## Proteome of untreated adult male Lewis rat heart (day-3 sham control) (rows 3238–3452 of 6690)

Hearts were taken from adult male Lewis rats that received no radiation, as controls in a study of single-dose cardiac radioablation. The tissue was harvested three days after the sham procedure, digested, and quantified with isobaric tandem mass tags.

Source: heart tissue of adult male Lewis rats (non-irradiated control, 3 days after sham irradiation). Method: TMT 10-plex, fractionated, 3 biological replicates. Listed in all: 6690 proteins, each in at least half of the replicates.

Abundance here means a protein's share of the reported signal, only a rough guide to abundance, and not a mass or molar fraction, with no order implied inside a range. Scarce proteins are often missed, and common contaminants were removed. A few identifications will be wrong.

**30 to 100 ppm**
Aasdhppt – L-aminoadipate-semialdehyde dehydrogenase-phosphopantetheinyl transferase
Abraxas2 – Abraxas 2, BRISC complex subunit
Adamtsl4 – ADAMTS-like protein 4
Ago1 – Argonaute 1, RISC catalytic component
Agtpbp1 – ATP/GTP-binding protein 1
Anapc1 – Anaphase promoting complex subunit 1 (Predicted)
Angel2 – Angel homolog 2
Aox3 – Aldehyde oxidase 3
Apex1 – DNA repair nuclease/redox regulator APEX1
Appl2 – DCC-interacting protein 13-beta
Arhgef2 – Rho guanine nucleotide exchange factor 2
Arih2 – RBR-type E3 ubiquitin transferase
Arpp19 – cAMP-regulated phosphoprotein 19
Atp8a1 – Phospholipid-transporting ATPase
Atrn – Attractin
B1WC88 – UPF0729 protein C18orf32 homolog
Bcas2 – BCAS2, pre-mRNA-processing factor
Bles03 – UPF0696 protein C11orf68 homolog
Bnip2 – BCL2-interacting protein 2
Bpgm – Phosphoglycerate mutase
Brox – BRO1 domain-containing protein BROX
Btf3l4 – Transcription factor BTF3
C1qtnf9 – C1q and TNF-related 9
Cacfd1 – Calcium channel flower homolog
Camk2a – Calcium/calmodulin-dependent protein kinase type II subunit alpha
Carhsp1 – Calcium-regulated heat stable protein 1
Cd109 – CD109 molecule
Cd99 – CD99 molecule (Xg blood group)
Cdc23 – CDC23 (Cell division cycle 23, yeast, homolog), isoform CRA_b
Cdc73 – Parafibromin
Cenpv – Centromere protein V
Chmp5 – Charged multivesicular body protein 5
Chmp6 – Charged multivesicular body protein 6
Chtopl1 – Chromatin target of PRMT1-like 1
Clcn3 – H(+)/Cl(-) exchange transporter 3
Cmc2 – COX assembly mitochondrial protein
Cnot3 – CCR4-NOT transcription complex, subunit 3
Coa8 – Cytochrome c oxidase assembly factor 8
Commd7 – COMM domain containing 7, isoform CRA_d
Cope – Coatomer subunit epsilon
Cops8 – COP9 signalosome complex subunit 8
Cox18 – COX18, cytochrome c oxidase assembly factor
Cpb2 – Carboxypeptidase B2
Cpsf1 – Cleavage and polyadenylation-specific factor 1
Crocc – Ciliary rootlet coiled-coil, rootletin
Crym – Ketimine reductase mu-crystallin
Ctsl – Procathepsin L
Dis3l2 – DIS3-like exonuclease 2
Dmac2 – Distal membrane-arm assembly complex protein 2
Dmtn – Dematin actin-binding protein
Dnajb2 – DnaJ heat shock protein family (Hsp40) member B2
Dnajc16 – DnaJ homolog subfamily C member 16
Dpep1 – Dipeptidase 1
Ece1 – Endothelin converting enzyme 1, isoform CRA_a
Eif1 – Eukaryotic translation initiation factor 1
Eif2b5 – Translation initiation factor eIF2B subunit epsilon
Eif2d – Eukaryotic translation initiation factor 2D
Elmo2 – Engulfment and cell motility 2, ced-12 homolog (C. elegans), isoform CRA_b
Eml4 – Echinoderm microtubule-associated protein-like 4
Epn2 – Epsin-2
Exoc6 – Exocyst complex component
Exoc6b – Exocyst complex component
F13b – Coagulation factor XIII B chain
Fbn2 – Fibrillin-2
Fbxw5 – F-box/WD repeat-containing protein 5
G22p1 – X-ray repair cross-complementing protein 6
Gak – Cyclin-G-associated kinase
Gar1 – H/ACA ribonucleoprotein complex subunit
Gcat – Glycine C-acetyltransferase
Gemin5 – Gem (nuclear organelle)-associated protein 5
Gimap8 – GTPase IMAP family member 8
Gmppb – GDP-mannose pyrophosphorylase B
Gng5 – Guanine nucleotide-binding protein G(I)/G(S)/G(O) subunit gamma-5
Gpat3 – Glycerol-3-phosphate acyltransferase 3
gr – Glucocorticoid receptor
Hdhd5 – Cat eye syndrome chromosome region, candidate 5 homolog (Human) (Predicted)
Heatr1 – HEAT repeat-containing protein 1
Hebp1 – Hebp1 protein
Hectd3 – HECT domain E3 ubiquitin protein ligase 3
Hexa – Beta-hexosaminidase subunit alpha
Hmgn2 – Non-histone chromosomal protein HMG-17
Hnrnph3 – Heterogeneous nuclear ribonucleoprotein H3 (2H9) (Predicted), isoform CRA_c
Hspa13 – Heat shock 70 kDa protein 13
Htt – Huntingtin
Igfbp7 – Insulin-like growth factor binding protein 7
Inf2 – Inverted formin, FH2 and WH2 domain containing
Itpa – Inosine triphosphate pyrophosphatase
Jmy – Junction mediating and regulatory protein, p53 cofactor
Kcnq1 – Potassium voltage-gated channel subfamily KQT member 1
Khdrbs3 – KH domain-containing, RNA-binding, signal transduction-associated protein 3
Lamtor2 – Late endosomal/lysosomal adaptor, MAPK and MTOR activator 2
Lcmt1 – Leucine carboxyl methyltransferase 1
Lmtk2 – Lemur tyrosine kinase 2
Lrrc8c – Volume-regulated anion channel subunit LRRC8C
Lsm6 – LSM6 homolog, U6 small nuclear RNA and mRNA degradation-associated
Man1a1 – alpha-1,2-Mannosidase
Map2k2 – Dual specificity mitogen-activated protein kinase kinase 2
Mapk8ip3 – C-Jun-amino-terminal kinase-interacting protein 3
Mdp1 – Magnesium-dependent phosphatase 1
Metap1d – Methionine aminopeptidase
Mfap1a – Inositol hexakisphosphate and diphosphoinositol-pentakisphosphate kinase 1
Mief2 – Mitochondrial elongation factor 2
Miga2 – Mitoguardin 2
Mkrn2 – Makorin, ring finger protein, 2
Mob4 – MOB-like protein phocein
Mrpl33 – Brain and reproductive organ-expressed protein, isoform CRA_c
Mrpl50 – Mitochondrial ribosomal protein L50
Mtap – S-methyl-5'-thioadenosine phosphorylase
Mterf2 – Transcription termination factor 2, mitochondrial
Mthfr – Methylenetetrahydrofolate reductase
Mtif3 – LOC684274 protein
Mtmr12 – Myotubularin-related protein 12
Mtmr6 – Phosphatidylinositol-3,5-bisphosphate 3-phosphatase MTMR6
Myh15 – Myosin, heavy chain 15
Nedd4l – E3 ubiquitin-protein ligase NEDD4-like
Ngly1 – Peptide-N(4)-(N-acetyl-beta-glucosaminyl)asparagine amidase
Nod1 – Nucleotide-binding oligomerization domain-containing 1
Nsun2 – NOL1/NOP2/Sun domain family, member 2 (Predicted)
Nucks1 – Nuclear ubiquitous casein and cyclin-dependent kinase substrate 1
Nudt18 – Nudix (Nucleoside diphosphate linked moiety X)-type motif 18
Nudt2 – Bis(5'-nucleosyl)-tetraphosphatase [asymmetrical]
Nup107 – Nuclear pore complex protein Nup107
Nup160 – Nucleoporin 160
Nup210 – Nuclear pore membrane glycoprotein 210
Otud6b – OTU domain-containing 6B
Pabpn1 – Poly(A) binding protein, nuclear 1, isoform CRA_a
Pafah1b2 – Platelet-activating factor acetylhydrolase IB subunit alpha2
Pdcd4 – Programmed cell death protein 4
Pde4a – 3',5'-cyclic-AMP phosphodiesterase 4A
Pdk3 – Pdk3 protein
Pdpk1 – 3-phosphoinositide-dependent protein kinase 1
Pea15 – Astrocytic phosphoprotein PEA-15
Pex14 – Peroxisomal membrane protein PEX14
Plekha5 – Pleckstrin homology domain-containing A5
Polg2 – DNA polymerase gamma 2, accessory subunit
Pon2 – Serum paraoxonase/arylesterase 2
Ppcs – Phosphopantothenoylcysteine synthetase
Ppm1g – Protein phosphatase 1G
Ppp1r21 – Protein phosphatase 1, regulatory subunit 21
Ppp6r2 – Protein phosphatase 6, regulatory subunit 2
Prpf38b – Pre-mRNA-splicing factor 38B
Prxl2a – Peroxiredoxin-like 2A
Psmb10 – Proteasome subunit beta type-10
Ptdss2 – Phosphatidylserine synthase 2
Pycr3 – Pyrroline-5-carboxylate reductase 3
Rab24 – RAB24, member RAS oncogene family
Rap2c – RAP2C, member of RAS oncogene family
Rapgef2 – Rap guanine nucleotide exchange factor 2
Rbm39 – RNA-binding motif protein 39
Rcc1 – LOC682908 protein
Recql – ATP-dependent DNA helicase Q1
RGD1310127 – Similar to cDNA sequence BC017158
RGD1311345 – Queuosine salvage protein
RGD1559896 – Similar to RIKEN cDNA 2310022B05
RGD1560212 – Similar to DNA segment, Chr 18, Wayne State University 98, expressed (Predicted), isoform CRA_c
Rgn – Regucalcin
Rnf14 – RBR-type E3 ubiquitin transferase
Rnf31 – Ring finger protein 31
Rprd1b – Regulation of nuclear pre-mRNA domain-containing 1B
Sar1b – Small COPII coat GTPase SAR1B
Sdcbp – Syntenin-1
Sdf2 – Stromal cell derived factor 2 (Predicted), isoform CRA_b
Sec31b – SEC31 homolog B, COPII coat complex component
Selenoo – Selenoprotein O
Sh3bp4 – SH3 domain-binding protein 4
Slc25a51 – Mitochondrial nicotinamide adenine dinucleotide transporter SLC25A51
Smarce1 – SWI/SNF-related matrix-associated actin-dependent regulator of chromatin subfamily E member 1
Smim12 – Small integral membrane protein 12
Smpdl3b – Acid sphingomyelinase-like phosphodiesterase
Snrpd3 – RCG60635, isoform CRA_b
Snx12 – Sorting nexin 12
Sos1 – SOS Ras/Rac guanine nucleotide exchange factor 1
Sp100 – SP100 nuclear antigen
Sparcl1 – SPARC-like 1 (Mast9, hevin), isoform CRA_a
Srp14 – RCG26543, isoform CRA_b
Srpk2 – SRSF protein kinase 2
Srsf10 – FUS interacting protein (Serine-arginine rich) 1
Srsf6 – Serine/arginine-rich splicing factor 6
Stag2 – Stromal antigen 2
Stx18 – Syntaxin-18
Stx2 – Syntaxin-2
Stxbp6 – Syntaxin-binding protein 6
Tango2 – Transport and golgi organization 2 homolog
Taok2 – Serine/threonine-protein kinase TAO2
Tbce – Tubulin-specific chaperone E
Tbl1x – Tbl1x protein
Tbl2 – RCG21429, isoform CRA_b
Them6 – Protein THEM6
Tm9sf4 – Transmembrane 9 superfamily member 4
Tmed1 – Transmembrane emp24 domain-containing protein 1
Tmem245 – Transmembrane protein 245
Tmtc3 – Transmembrane and tetratricopeptide repeat containing 3 (Predicted), isoform CRA_a
Tomm40l – Mitochondrial import receptor subunit TOM40B
Tp53bp1 – Tumor protein p53-binding protein 1
Trappc13 – Trafficking protein particle complex subunit 13
Trim21 – Tripartite motif protein 21 (Predicted), isoform CRA_a
Tubg1 – Tubulin gamma-1 chain
Tubgcp2 – Gamma-tubulin complex component
Ubap2 – Ubiquitin-associated protein 2
Ubfd1 – Similar to D7Wsu128e protein
Ulk1 – Unc-51-like autophagy-activating kinase 1
Upf2 – UPF2, regulator of nonsense mediated mRNA decay
Vipas39 – RCG20801, isoform CRA_c
Vps39 – VPS39 HOPS complex subunit
Vps41 – Vacuolar protein sorting-associated protein 41 homolog
Vps52 – Vacuolar protein sorting-associated protein 52 homolog
Vti1b – Vesicle transport through interaction with t-SNAREs homolog 1B
Wbp2 – WW domain binding protein 2, isoform CRA_b
Wdr48 – WD repeat domain 48
Wdr61 – WD repeat-containing protein 61
Wls – Protein wntless homolog
Xpnpep3 – RCG59854, isoform CRA_b
Xpo5 – Exportin 5
Zdhhc5 – Palmitoyltransferase ZDHHC5
Zfp330 – Zinc finger protein 330